Title: Compounds identified by LC-MS/MS in pita bread

A wheat pita bread was extracted with ethanol and profiled by reversed-phase liquid chromatography with tandem mass spectrometry in positive ion mode. Metabolites were named by library matching of their fragmentation spectra, so the list is short and covers only well-characterised compounds.

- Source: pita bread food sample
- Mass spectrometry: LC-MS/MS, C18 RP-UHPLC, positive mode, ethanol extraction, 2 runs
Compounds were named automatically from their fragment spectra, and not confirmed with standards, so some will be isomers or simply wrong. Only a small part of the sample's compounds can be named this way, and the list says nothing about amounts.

molecule,runs_identified_in
Riboflavin,2/2
Sinapine,2/2
Tryptophan,2/2
Guanine,1/2
Lumichrome,1/2
Phenylalanine,1/2

Riboflavin appears together with lumichrome, a product of riboflavin breakdown by light; riboflavin is also commonly added to enriched flour. Guanine is a plausible constituent of cereal grain, whereas sinapine, a choline ester of sinapic acid, is best known from mustard-family seeds.